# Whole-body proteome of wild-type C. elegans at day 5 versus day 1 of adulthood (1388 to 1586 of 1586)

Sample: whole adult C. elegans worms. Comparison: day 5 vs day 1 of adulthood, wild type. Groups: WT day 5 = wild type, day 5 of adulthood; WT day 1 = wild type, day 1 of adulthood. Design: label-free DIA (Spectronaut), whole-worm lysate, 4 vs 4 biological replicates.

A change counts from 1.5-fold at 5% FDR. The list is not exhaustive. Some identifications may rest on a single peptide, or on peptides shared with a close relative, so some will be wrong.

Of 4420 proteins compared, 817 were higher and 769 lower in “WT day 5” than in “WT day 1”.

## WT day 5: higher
CELE_F53H4.2 DUF19 domain-containing protein — 1.6-fold, 4/4 agree
anc-1 Nuclear anchorage protein 1 — 1.6-fold, 4/4 agree
C12D8.1 K Homology domain-containing protein — 1.6-fold, 4/4 agree
ctl-1 Catalase-2 — 1.6-fold, 4/4 agree
noah-1 NOmpA Homolog (Drosophila nompA: no mechanoreceptor potential A) — 1.6-fold, 4/4 agree
par-6 Partitioning defective protein 6 — 1.6-fold, 4/4 agree
CELE_F01F1.15 DUF3456 domain-containing protein — 1.6-fold, 4/4 agree
abi-1 ABl Interactor homolog — 1.6-fold, 4/4 agree
sdz-27 SKN-1 Dependent Zygotic transcript — 1.6-fold, 4/4 agree
skr-12 Skp1-related protein — 1.6-fold, 4/4 agree
psmd-9 Probable 26S proteasome non-ATPase regulatory subunit 9 — 1.6-fold, 4/4 agree
CELE_ZK1127.6 Uncharacterized protein — 1.6-fold, 4/4 agree
CELE_T25C12.3 C-type LECtin — 1.6-fold, 4/4 agree
CELE_H03A11.2 NLPC_P60 domain-containing protein — 1.6-fold, 4/4 agree
cerk-1 Ceramide kinase 1 — 1.6-fold, 4/4 agree
ard-1 Alcohol/Ribitol Dehydrogenase family — 1.6-fold, 4/4 agree
aagr-2 Acid Alpha Glucosidase Relate — 1.6-fold, 4/4 agree
cisd-3.1 CDGSH Iron Sulfur Domain protein homolog — 1.6-fold, 4/4 agree
dpy-4 DumPY: shorter than wild-type — 1.6-fold, 4/4 agree
unc-44 Trans-sialidase — 1.6-fold, 4/4 agree
snx-6 Sorting NeXin — 1.6-fold, 4/4 agree
mcm-4 DNA replication licensing factor mcm-4 — 1.6-fold, 4/4 agree
calu-1 CALUmenin (Calcium-binding protein) homolog — 1.6-fold, 4/4 agree
kynu-1 Kynureninase — 1.6-fold, 4/4 agree
ben-1 Tubulin beta chain — 1.6-fold, 4/4 agree
CELE_K02D7.1 Purine nucleoside phosphorylase — 1.6-fold, 4/4 agree
gcc-2 GRIP and coiled-coil domain-containing protein 2 — 1.6-fold, 4/4 agree
dnj-13 DNaJ domain (Prokaryotic heat shock protein) — 1.6-fold, 4/4 agree
sqst-1 SeQueSTosome related — 1.6-fold, 4/4 agree
wago-1 Argonaute protein wago-1 — 1.6-fold, 4/4 agree
CELE_Y62H9A.5 Conserved secreted protein — 1.6-fold, 4/4 agree
unc-85 Probable histone chaperone asf-1 — 1.6-fold, 4/4 agree
swm-1 Serine protease inhibitor swm-1 — 1.6-fold, 4/4 agree
vps-37 Related to yeast Vacuolar Protein Sorting factor — 1.6-fold, 4/4 agree
clic-1 Clathrin light chain — 1.6-fold, 4/4 agree
CELE_M05B5.4 PhosphoLipase A2 Group — 1.6-fold, 4/4 agree
tnt-2 TropoNin T — 1.6-fold, 4/4 agree
atg-3 Autophagy-related protein 3 — 1.6-fold, 4/4 agree
CELE_H27A22.1 Glutaminyl-peptide cyclotransferase — 1.6-fold, 4/4 agree
CELE_F14D7.7 DUF148 domain-containing protein — 1.6-fold, 4/4 agree
swsn-1 SWI/SNF nucleosome remodeling complex component — 1.6-fold, 4/4 agree
dpf-5 Dipeptidyl Peptidase Four (IV) family — 1.6-fold, 4/4 agree
CELE_T03D8.6 Gamma-glutamyltranspeptidase 1 — 1.6-fold, 4/4 agree
hex-2 HEXosaminidase — 1.6-fold, 4/4 agree
C06A8.3 SXP/RAL-2 family protein Ani s 5-like cation-binding domain-containing protein — 1.6-fold, 4/4 agree
pfd-5 Probable prefoldin subunit 5 — 1.6-fold, 4/4 agree
rab-6.1 Ras-related protein rab-6.1 — 1.6-fold, 4/4 agree
CELE_F43C9.2 EF-hand domain-containing protein — 1.6-fold, 4/4 agree
pqn-22 Prion-like-(Q/N-rich)-domain-bearing protein — 1.6-fold, 4/4 agree
pyp-1 Inorganic pyrophosphatase 1 — 1.6-fold, 4/4 agree
C44E12.1 Peptidase M20 dimerisation domain-containing protein — 1.6-fold, 4/4 agree
CELE_Y56A3A.7 Homeobox protein cut-like — 1.6-fold, 4/4 agree
C44E4.4 Lupus La protein — 1.6-fold, 4/4 agree
aman-1 Alpha-mannosidase — 1.6-fold, 4/4 agree
lpd-5 LiPid Depleted — 1.6-fold, 4/4 agree
gba-3 Putative glucosylceramidase 3 — 1.6-fold, 4/4 agree
gsr-1 Glutathione reductase, mitochondrial — 1.6-fold, 4/4 agree
D2005.3 Uncharacterized protein D2005.3 — 1.6-fold, 4/4 agree
cdk-1 Cyclin-dependent kinase 1 — 1.6-fold, 4/4 agree
abce-1 ABC transporter, class E — 1.6-fold, 4/4 agree
asp-13 ASpartyl Protease — 1.6-fold, 4/4 agree
CELE_T10H9.8 EF-hand domain-containing protein — 1.6-fold, 4/4 agree
CELE_F55B11.2 DUF19 domain-containing protein — 1.6-fold, 4/4 agree
CELE_R186.7 Pinin/SDK/MemA protein domain-containing protein — 1.6-fold, 4/4 agree
zmp-3 Matrix metalloproteinase-C — 1.6-fold, 4/4 agree
rps-21 Small ribosomal subunit protein eS21 — 1.6-fold, 4/4 agree
igdb-2 Ig-like and fibronectin type-III domain-containing protein 2 — 1.6-fold, 4/4 agree
prdx-2 Peroxiredoxin prdx-2 — 1.6-fold, 4/4 agree
bca-2 Carbonic anhydrase — 1.6-fold, 4/4 agree
CELE_ZK418.9 K Homology domain-containing protein — 1.6-fold, 4/4 agree
CELE_F54D5.3 NIM-2 protein — 1.6-fold, 4/4 agree
hsr-9 Protein hsr-9 — 1.6-fold, 4/4 agree
spd-5 Spindle-defective protein 5 — 1.6-fold, 4/4 agree
CELE_M01G12.9 Decapping nuclease — 1.6-fold, 4/4 agree
vps-25 Related to yeast Vacuolar Protein Sorting factor — 1.6-fold, 4/4 agree
mep-1 MOG interacting and ectopic P-granules protein 1 — 1.6-fold, 4/4 agree
cbd-1 Chitin-binding domain protein cbd-1 — 1.6-fold, 4/4 agree
eif-6 Eukaryotic translation initiation factor 6 — 1.6-fold, 4/4 agree
CELE_T12D8.5 Secreted protein — 1.6-fold, 4/4 agree
clh-1 Chloride channel protein — 1.6-fold, 4/4 agree
T23D8.3 Protein LTV1 homolog — 1.6-fold, 4/4 agree
hsp-43 Heat Shock Protein — 1.6-fold, 4/4 agree
plst-1 PLaSTin (Actin bundling protein) homolog — 1.6-fold, 4/4 agree
moc-2 MOlybdenum Cofactor biosynthesis — 1.6-fold, 4/4 agree
CELE_H24K24.4 tRNA (uracil(54)-C(5))-methyltransferase — 1.6-fold, 4/4 agree
jhdm-1 JmjC domain-containing histone demethylation protein 1 — 1.6-fold, 4/4 agree
cpx-1 Putative complexin-1 — 1.6-fold, 4/4 agree
C18H9.6 Uncharacterized protein C18H9.6 — 1.6-fold, 4/4 agree
bmy-1 Boca/MESD chaperone for YWTD beta-propeller-EGF — 1.6-fold, 4/4 agree
hmr-1 Cadherin-related hmr-1 — 1.6-fold, 4/4 agree
C30H6.8 protein-disulfide reductase — 1.6-fold, 4/4 agree
clec-67 C-type LECtin — 1.6-fold, 4/4 agree
lec-12 Galectin — 1.6-fold, 4/4 agree
CELE_T11G6.8 Pre-mRNA-splicing factor RBM22 — 1.5-fold, 4/4 agree
emr-1 Emerin homolog 1 — 1.5-fold, 4/4 agree
CELE_F07E5.5 CCHC-type domain-containing protein — 1.5-fold, 4/4 agree
CELE_Y71F9AL.9 CUE domain-containing protein — 1.5-fold, 4/4 agree
F09E5.3 Putative deoxyribose-phosphate aldolase — 1.5-fold, 4/4 agree
enol-1 Enolase — 1.5-fold, 4/4 agree
mbf-1 MBF (Multiprotein bridging factor) transcriptional coactivator — 1.5-fold, 4/4 agree
lbp-1 Fatty acid-binding protein homolog 1 — 1.5-fold, 4/4 agree
rpn-13 Proteasomal ubiquitin receptor ADRM1 homolog — 1.5-fold, 4/4 agree
CELE_K02F3.9 DUF148 domain-containing protein — 1.5-fold, 4/4 agree
cth-2 Putative cystathionine gamma-lyase 2 — 1.5-fold, 4/4 agree
phat-3 PHAryngeal gland Toxin-related — 1.5-fold, 4/4 agree
CELE_ZK484.3 Histone H1 — 1.5-fold, 4/4 agree
unc-57 Endophilin-A homolog — 1.5-fold, 4/4 agree
cuc-1 CU (Copper) Chaperonin — 1.5-fold, 4/4 agree
F45G2.10 MIP18 family protein F45G2.10 — 1.5-fold, 4/4 agree
pars-1 Prolyl Amino-acyl tRNA Synthetase — 1.5-fold, 4/4 agree
sup-26 SUPpressor — 1.5-fold, 4/4 agree
ech-7 Enoyl-CoA Hydratase — 1.5-fold, 4/4 agree
CELE_Y34B4A.9 DUF19 domain-containing protein — 1.5-fold, 4/4 agree
CELE_R12C12.5 Charged multivesicular body protein 4b — 1.5-fold, 4/4 agree
nlp-40 Neuropeptide-like peptides nlp-40 — 1.5-fold, 4/4 agree
CELE_F39H12.3 RIIa domain-containing protein — 1.5-fold, 4/4 agree
CELE_ZK909.3 Guanosine-3',5'-bis(diphosphate) 3'-pyrophosphohydrolase MESH1 — 1.5-fold, 4/4 agree
ufm-1 Ubiquitin-fold modifier 1 — 1.5-fold, 4/4 agree
rab-5 RAB family — 1.5-fold, 4/4 agree
CELE_Y54F10AL.1 GDT1 family protein — 1.5-fold, 4/4 agree
tpi-1 Triosephosphate isomerase — 1.5-fold, 4/4 agree
ubql-1 Ubiquilin — 1.5-fold, 4/4 agree
T09B9.4 Uncharacterized protein T09B9.4 — 1.5-fold, 4/4 agree
act-1/act-3 Actin-1 — 1.5-fold, 4/4 agree
CELE_F44E7.9 Rab5-interacting protein — 1.5-fold, 4/4 agree
clik-1 CaLponIn-liKe proteins — 1.5-fold, 4/4 agree
CELE_T19D12.4 VWFA domain-containing protein — 1.5-fold, 4/4 agree
CELE_F13H8.3 Inosine/uridine-preferring nucleoside hydrolase domain-containing protein — 1.5-fold, 4/4 agree
sao-1 Suppressor of aph-1 — 1.5-fold, 4/4 agree
ifet-1 Translational repressor ifet-1 — 1.5-fold, 4/4 agree
rhi-1 Probable rho GDP-dissociation inhibitor — 1.5-fold, 4/4 agree

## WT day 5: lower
mmcm-1 Probable methylmalonyl-CoA mutase, mitochondrial — 1.6-fold, 4/4 agree
C29F3.7 CUB-like domain-containing protein — 1.6-fold, 4/4 agree
C14H10.3 Pyridoxal-dependent decarboxylase domain-containing protein 1 — 1.6-fold, 4/4 agree
gpd-3 Glyceraldehyde-3-phosphate dehydrogenase 3 — 1.6-fold, 4/4 agree
Y48B6A.1 Ribosome biogenesis protein BOP1 homolog — 1.6-fold, 4/4 agree
rfc-2 RFC (DNA replication factor) family — 1.6-fold, 4/4 agree
nsf-1 Vesicle-fusing ATPase — 1.6-fold, 4/4 agree
rpc-2 DNA-directed RNA polymerase subunit beta — 1.6-fold, 4/4 agree
pyr-1 Multifunctional protein pyr-1 — 1.6-fold, 4/4 agree
CELE_T12D8.9 Protein PFC0760c-like — 1.6-fold, 4/4 agree
apa-2 AdaPtin, Alpha chain (Clathrin associated complex) — 1.6-fold, 4/4 agree
eif-2gamma Eukaryotic Initiation Factor — 1.6-fold, 4/4 agree
sec-24.1 Yeast SEC homolog — 1.6-fold, 4/4 agree
CELE_Y54E10BR.4 RNA-binding protein NOB1 — 1.6-fold, 4/4 agree
CELE_M01G5.3 Transmembrane protein 120 homolog — 1.6-fold, 4/4 agree
mrp-1 ABC-type glutathione-S-conjugate transporter — 1.6-fold, 2/2 agree
tomm-20 Mitochondrial import receptor subunit TOM20 homolog — 1.6-fold, 4/4 agree
F58H1.3 Enolase-phosphatase E1 — 1.6-fold, 4/4 agree
C14B9.2 Probable protein disulfide-isomerase A4 — 1.6-fold, 4/4 agree
C01G10.8 Activator of Hsp90 ATPase AHSA1-like N-terminal domain-containing protein — 1.6-fold, 4/4 agree
rpl-23A.1 Large ribosomal subunit protein uL23A — 1.6-fold, 4/4 agree
CELE_T04F8.7 SH3 domain-containing protein — 1.6-fold, 3/3 agree
hsp-16.48 Heat shock protein Hsp-16.48/Hsp-16.49 — 1.6-fold, 4/4 agree
tag-151 Pre-rRNA-processing protein TSR1 homolog — 1.6-fold, 4/4 agree
CELE_F42G10.1 Peptidase_M13 domain-containing protein — 1.6-fold, 4/4 agree
inx-13 Innexin — 1.6-fold, 4/4 agree
rpl-38 Large ribosomal subunit protein eL38 — 1.6-fold, 4/4 agree
let-805 Myotactin form B — 1.6-fold, 4/4 agree
rfc-3 RFC (DNA replication factor) family — 1.6-fold, 4/4 agree
CELE_H01G02.1 Apple domain-containing protein — 1.6-fold, 4/4 agree
Y54E10A.10 Ribosome production factor 2 homolog — 1.5-fold, 4/4 agree
dyn-1 Dynamin — 1.5-fold, 4/4 agree
xrn-2 5'-3' exoribonuclease 2 homolog — 1.5-fold, 4/4 agree
ola-1 Obg-like ATPase 1 — 1.5-fold, 4/4 agree
CELE_K07E3.4 formate--tetrahydrofolate ligase — 1.5-fold, 4/4 agree
dhs-30 DeHydrogenases, Short chain — 1.5-fold, 4/4 agree
pcp-2 Prolyl Carboxy Peptidase like — 1.5-fold, 4/4 agree
CELE_F57H12.6 DUF148 domain-containing protein — 1.5-fold, 4/4 agree
fkb-5 Peptidylprolyl isomerase — 1.5-fold, 4/4 agree
vha-14 V-type proton ATPase subunit D — 1.5-fold, 4/4 agree
tomm-70 Mitochondrial import receptor subunit tomm-70 — 1.5-fold, 4/4 agree
ssp-16 Sperm-specific class P protein 16 — 1.5-fold, 4/4 agree
trap-4 TRanslocon-Associated Protein — 1.5-fold, 4/4 agree
CELE_Y16B4A.2 Carboxypeptidase — 1.5-fold, 4/4 agree
acs-13 Fatty Acid CoA Synthetase family — 1.5-fold, 4/4 agree
K11H3.3 Putative tricarboxylate transport protein, mitochondrial — 1.5-fold, 4/4 agree
CELE_T02H6.1 WD_REPEATS_REGION domain-containing protein — 1.5-fold, 4/4 agree
cpz-1 Cathepsin Z-1 — 1.5-fold, 4/4 agree
iffb-1 Eukaryotic translation initiation factor eIF5B — 1.5-fold, 4/4 agree
cdkr-3 CDK5RAP3 protein homolog — 1.5-fold, 4/4 agree
mrps-16 Small ribosomal subunit protein bS16m — 1.5-fold, 4/4 agree
ttr-34 TransThyretin-Related family domain — 1.5-fold, 4/4 agree
acdh-11 Acyl-CoA dehydrogenase family member 11 — 1.5-fold, 4/4 agree
alh-4 Aldehyde dehydrogenase — 1.5-fold, 4/4 agree
F53E10.6 RRP15-like protein — 1.5-fold, 4/4 agree
msrp-2 MS Related Protein — 1.5-fold, 4/4 agree
mrps-14 Small ribosomal subunit protein uS14m — 1.5-fold, 4/4 agree
hecd-1 E3 ubiquitin-protein ligase hecd-1 — 1.5-fold, 4/4 agree
ddx-17 DEAD boX helicase homolog — 1.5-fold, 4/4 agree
srpa-68 Signal recognition particle subunit SRP68 — 1.5-fold, 4/4 agree
gst-27 Glutathione S-Transferase — 1.5-fold, 4/4 agree
prp-8 Pre-mRNA-splicing factor 8 homolog — 1.5-fold, 4/4 agree
CELE_Y51H1A.3 NADH dehydrogenase [ubiquinone] 1 beta subcomplex subunit 8, mitochondrial — 1.5-fold, 4/4 agree
lbp-7 Fatty acid-binding protein homolog 7 — 1.5-fold, 4/4 agree
pab-1 Polyadenylate-binding protein — 1.5-fold, 4/4 agree
let-268 Multifunctional procollagen lysine hydroxylase and glycosyltransferase — 1.5-fold, 4/4 agree
pgl-1 Guanyl-specific ribonuclease pgl-1 — 1.5-fold, 4/4 agree
ncam-1 Immunoglobulin domain-containing protein F02G3.1 — 1.5-fold, 4/4 agree